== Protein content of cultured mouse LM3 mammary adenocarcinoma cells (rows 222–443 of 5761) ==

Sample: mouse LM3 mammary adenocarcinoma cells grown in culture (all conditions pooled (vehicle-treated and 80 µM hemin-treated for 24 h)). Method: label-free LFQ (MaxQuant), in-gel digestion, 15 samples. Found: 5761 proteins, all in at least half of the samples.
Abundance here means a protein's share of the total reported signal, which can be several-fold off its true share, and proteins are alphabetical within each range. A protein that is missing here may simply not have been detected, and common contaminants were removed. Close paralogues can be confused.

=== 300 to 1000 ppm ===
• 2900026A02Rik – RIKEN cDNA 2900026A02 gene
• Aars1 – Alanine--tRNA ligase, cytoplasmic
• Abce1 – ATP-binding cassette sub-family E member 1
• Acat1 – Acetyl-CoA acetyltransferase, mitochondrial
• Acox2 – Peroxisomal acyl-coenzyme A oxidase 2
• Actr3 – Actin-related protein 3
• Afdn – Afadin
• Aifm1 – Apoptosis-inducing factor 1, mitochondrial
• Aldh18a1 – Delta-1-pyrroline-5-carboxylate synthase
• Alyref/Alyref2 – THO complex subunit 4
• Anxa4 – Annexin A4
• Aprt – Adenine phosphoribosyltransferase
• Arf1/Arf3 – ADP-ribosylation factor 1
• Asns – Asparagine synthetase [glutamine-hydrolyzing]
• Atp5pd – ATP synthase peripheral stalk subunit d, mitochondrial
• Atp5po – ATP synthase peripheral stalk subunit OSCP, mitochondrial
• Atp6v1a – V-type proton ATPase catalytic subunit A
• Cald1 – Caldesmon 1
• Calm3/Calm2/Calm1/… – Calmodulin-3
• Cand1 – Cullin-associated NEDD8-dissociated protein 1
• Cap1 – Adenylyl cyclase-associated protein 1
• Capg – Macrophage-capping protein
• Ckap4 – Cytoskeleton-associated protein 4
• Clic1 – Chloride intracellular channel protein 1
• Cox4i1 – Cytochrome c oxidase subunit 4 isoform 1, mitochondrial
• Cox5a – Cytochrome c oxidase subunit 5A, mitochondrial
• Cp – Ceruloplasmin
• Csnk2a1 – Casein kinase II subunit alpha
• Cstb – Cystatin-B
• Ctnna1 – Catenin alpha-1
• Ctnnb1 – Catenin beta-1
• Ctps1 – CTP synthase 1
• Dars1 – Aspartate--tRNA ligase, cytoplasmic
• Ddost – Dolichyl-diphosphooligosaccharide--protein glycosyltransferase 48 kDa subunit
• Ddx1 – ATP-dependent RNA helicase DDX1
• Ddx39a – ATP-dependent RNA helicase DDX39A
• Dhx15 – ATP-dependent RNA helicase DHX15
• Dkc1 – H/ACA ribonucleoprotein complex subunit DKC1
• Dld – Dihydrolipoyl dehydrogenase, mitochondrial
• Dnm1l – Dynamin-1-like protein
• Eef1b – Elongation factor 1-beta
• Eftud2 – 116 kDa U5 small nuclear ribonucleoprotein component
• Ehd1 – EH domain-containing protein 1
• Eif2s1 – Eukaryotic translation initiation factor 2 subunit 1
• Eif3b – Eukaryotic translation initiation factor 3 subunit B
• Eif3c – Eukaryotic translation initiation factor 3 subunit C
• Eif3f – Eukaryotic translation initiation factor 3 subunit F
• Eif3l – Eukaryotic translation initiation factor 3 subunit L
• Eif4a3 – Eukaryotic initiation factor 4A-III
• Eif4b – Eukaryotic translation initiation factor 4B
• Eif4h – Eukaryotic translation initiation factor 4H
• Elavl1 – ELAV-like protein 1
• Epb41l2 – Band 4.1-like protein 2
• Etfa – Electron transfer flavoprotein subunit alpha, mitochondrial
• Ezr – Ezrin
• Farsa – Phenylalanine--tRNA ligase alpha subunit
• Farsb – Phenylalanine--tRNA ligase beta subunit
• Fbl – rRNA 2'-O-methyltransferase fibrillarin
• Fdps – Farnesyl pyrophosphate synthase
• Fh – Fumarate hydratase, mitochondrial
• Fkbp4 – Peptidyl-prolyl cis-trans isomerase FKBP4
• Flnc – Filamin-C
• Fscn1 – Fascin
• Fth1 – Ferritin heavy chain
• Ftl1 – Ferritin light chain 1
• G3bp1 – Ras GTPase-activating protein-binding protein 1
• Galk1 – Galactokinase
• Glo1 – Lactoylglutathione lyase
• Glud1 – Glutamate dehydrogenase 1, mitochondrial
• Gmps – GMP synthase [glutamine-hydrolyzing]
• Got1 – Aspartate aminotransferase, cytoplasmic
• Gstm1 – Glutathione S-transferase Mu 1
• H1-2 – Histone H1.2
• H1-4 – Histone H1.4
• H2az2/H2az1 – Histone H2A.V
• Hadha – Trifunctional enzyme subunit alpha, mitochondrial
• Hdgf – Hepatoma-derived growth factor
• Hdlbp – Vigilin
• Hint1 – Adenosine 5'-monophosphoramidase HINT1
• Hk1 – Hexokinase-1
• Hmgb2 – High mobility group protein B2
• Hnrnpc – Heterogeneous nuclear ribonucleoproteins C1/C2
• Hnrnpd – Heterogeneous nuclear ribonucleoprotein D0
• Hsd17b10 – 3-hydroxyacyl-CoA dehydrogenase type-2
• Hspa1a/Hspa1b – Heat shock 70 kDa protein 1A
• Hsph1 – Heat shock protein 105 kDa
• Ide – Insulin-degrading enzyme
• Idh2 – Isocitrate dehydrogenase [NADP], mitochondrial
• Idh3a – Isocitrate dehydrogenase [NAD] subunit alpha, mitochondrial
• Idh3b – Isocitrate dehydrogenase
• Impdh2 – Inosine-5'-monophosphate dehydrogenase 2
• Itga3 – Integrin alpha-3
• Kars1 – Lysine--tRNA ligase
• Khsrp – Far upstream element-binding protein 2
• Kif5b – Kinesin-1 heavy chain
• Ktn1 – Kinectin 1
• Lap3 – Cytosol aminopeptidase
• Lonp1 – Lon protease homolog, mitochondrial
• Lrrc59 – Leucine-rich repeat-containing protein 59
• Macroh2a1 – Core histone macro-H2A.1
• Mapk1 – Mitogen-activated protein kinase 1
• Matr3 – Matrin-3
• Mcm7 – DNA replication licensing factor MCM7
• Mdh1 – Malate dehydrogenase, cytoplasmic
• Mthfd1l – Monofunctional C1-tetrahydrofolate synthase, mitochondrial
• Myh14 – Myosin-14
• Myl6 – Myosin light polypeptide 6
• Naa15 – N-alpha-acetyltransferase 15, NatA auxiliary subunit
• Naca – Nascent polypeptide-associated complex subunit alpha, muscle-specific form
• Nap1l1 – Nucleosome assembly protein 1-like 1
• Nars1 – Asparagine--tRNA ligase, cytoplasmic
• Nono – Non-POU domain-containing octamer-binding protein
• Nop2 – 28S rRNA (cytosine-C(5))-methyltransferase
• Nop56 – Nucleolar protein 56
• Npepps – Puromycin-sensitive aminopeptidase
• Nsun2 – RNA cytosine C(5)-methyltransferase NSUN2
• Nudc – Nuclear migration protein nudC
• Numa1 – Nuclear mitotic apparatus protein 1
• Ogdh – 2-oxoglutarate dehydrogenase complex component E1
• Ola1 – Obg-like ATPase 1
• Paics – Bifunctional phosphoribosylaminoimidazole carboxylase/phosphoribosylaminoimidazole succinocarboxamide synthetase
• Park7 – Parkinson disease protein 7 homolog
• Parp1 – Poly [ADP-ribose] polymerase
• Pcbp1 – Poly(rC)-binding protein 1
• Pcbp2 – Poly(rC)-binding protein 2
• Pdcd6ip – Programmed cell death 6-interacting protein
• Pgls – 6-phosphogluconolactonase
• Plin3 – Perilipin-3
• Por – NADPH--cytochrome P450 reductase
• Ppib – Peptidyl-prolyl cis-trans isomerase B
• Prdx4 – Peroxiredoxin-4
• Prep – Prolyl endopeptidase
• Prkcsh – Glucosidase 2 subunit beta
• Prpf8 – Pre-mRNA-processing-splicing factor 8
• Psma1 – Proteasome subunit alpha type-1
• Psma2 – Proteasome subunit alpha type-2
• Psma5 – Proteasome subunit alpha type-5
• Psma7 – Proteasome subunit alpha type-7
• Psmb5 – Proteasome subunit beta type-5
• Psmc2 – 26S proteasome regulatory subunit 7
• Psmc3 – 26S proteasome regulatory subunit 6A
• Psmc4 – 26S proteasome regulatory subunit 6B
• Psmc5 – 26S proteasome regulatory subunit 8
• Psmc6 – 26S proteasome regulatory subunit 10B
• Psmd1 – 26S proteasome non-ATPase regulatory subunit 1
• Psmd11 – 26S proteasome non-ATPase regulatory subunit 11
• Psmd12 – 26S proteasome non-ATPase regulatory subunit 12
• Psmd13 – 26S proteasome non-ATPase regulatory subunit 13
• Psmd3 – 26S proteasome non-ATPase regulatory subunit 3
• Psmd6 – 26S proteasome non-ATPase regulatory subunit 6
• Psmd7 – 26S proteasome non-ATPase regulatory subunit 7
• Q5XFZ0 – UPF0711 protein C18orf21 homolog
• Qars1 – Glutamine--tRNA ligase
• Ranbp1 – Ran-specific GTPase-activating protein
• Rbm3 – RNA-binding protein 3
• Rbmxl1 – RNA binding motif protein, X-linked-like-1
• Rnf213 – E3 ubiquitin-protein ligase RNF213
• Rpl11 – Large ribosomal subunit protein uL5
• Rpl12 – Large ribosomal subunit protein uL11
• Rpl13a – Large ribosomal subunit protein uL13
• Rpl14 – Large ribosomal subunit protein eL14
• Rpl17 – Large ribosomal subunit protein uL22
• Rpl18a – Large ribosomal subunit protein eL20
• Rpl21 – Large ribosomal subunit protein eL21
• Rpl23 – Large ribosomal subunit protein uL14
• Rpl26 – Large ribosomal subunit protein uL24
• Rpl27a – Large ribosomal subunit protein uL15
• Rpl28 – Large ribosomal subunit protein eL28
• Rpl32 – Large ribosomal subunit protein eL32
• Rpl35 – Large ribosomal subunit protein uL29
• Rpl35a – Large ribosomal subunit protein eL33
• Rpl9 – Large ribosomal subunit protein uL6
• Rplp2 – Large ribosomal subunit protein P2
• Rpn1 – Dolichyl-diphosphooligosaccharide--protein glycosyltransferase subunit 1
• Rpn2 – Dolichyl-diphosphooligosaccharide--protein glycosyltransferase subunit 2
• Rps10 – Small ribosomal subunit protein eS10
• Rps12 – Small ribosomal subunit protein eS12
• Rps15a – Small ribosomal subunit protein uS8
• Rps17 – Small ribosomal subunit protein eS17
• Rps20 – Small ribosomal subunit protein uS10
• Rps25 – Small ribosomal subunit protein eS25
• Rps26 – Small ribosomal subunit protein eS26
• Rps5 – Small ribosomal subunit protein uS7
• Rsl1d1 – Ribosomal L1 domain-containing protein 1
• Ruvbl1 – RuvB-like 1
• Ruvbl2 – RuvB-like 2
• S100a10 – Protein S100-A10
• S100a11 – Protein S100-A11
• Septin11 – Septin-11
• Septin2 – Septin-2
• Septin7 – Septin-7
• Septin9 – Septin-9
• Serpinb6 – Serpin B6
• Sf3b1 – Splicing factor 3B subunit 1
• Sf3b3 – Splicing factor 3B subunit 3
• Sfn – 14-3-3 protein sigma
• Snrnp200 – U5 small nuclear ribonucleoprotein 200 kDa helicase
• Srsf1 – Serine/arginine-rich splicing factor 1
• Ssb – Lupus La protein homolog
• Taldo1 – Transaldolase
• Tardbp – TAR DNA-binding protein 43
• Tars1 – Threonine--tRNA ligase 1, cytoplasmic
• Tfrc – Transferrin receptor protein 1
• Tmpo – Lamina-associated polypeptide 2, isoforms alpha/zeta
• Tpm4 – Tropomyosin alpha-4 chain
• Tpp2 – Tripeptidyl-peptidase 2
• Tpr – Nucleoprotein TPR
• Trap1 – Heat shock protein 75 kDa, mitochondrial
• Trim28 – Transcription intermediary factor 1-beta
• Tufm – Elongation factor Tu, mitochondrial
• Uggt1 – UDP-glucose:glycoprotein glucosyltransferase 1
• Umps – Uridine 5'-monophosphate synthase
• Upf1 – Regulator of nonsense transcripts 1
• Uqcrc2 – Cytochrome b-c1 complex subunit 2, mitochondrial
• Usp5 – Ubiquitin carboxyl-terminal hydrolase 5
• Vdac2 – Non-selective voltage-gated ion channel VDAC2
• Xpo1 – Exportin-1
• Yars1 – Tyrosine--tRNA ligase, cytoplasmic
• Ybx3 – Y-box-binding protein 3
• Ywhab – 14-3-3 protein beta/alpha
• Ywhah – 14-3-3 protein eta
• Ywhaq – 14-3-3 protein theta